Bos taurus PTPN2 Tyrosine-protein phosphatase non-receptor type [A0A3Q1MPM2]

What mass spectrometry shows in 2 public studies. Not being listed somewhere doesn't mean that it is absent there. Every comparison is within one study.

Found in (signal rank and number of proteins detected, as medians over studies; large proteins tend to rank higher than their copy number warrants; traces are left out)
* myoblasts [rank 2600 of 4800 (1 study)]
* testis [rank 2900 of 4400 (1 study)]

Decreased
* conventional differentiation medium vs undifferentiated myoblasts in myoblast medium [primary bovine myoblast lines derived from skeletal muscle and expanded in culture]: 1.6× (n=2)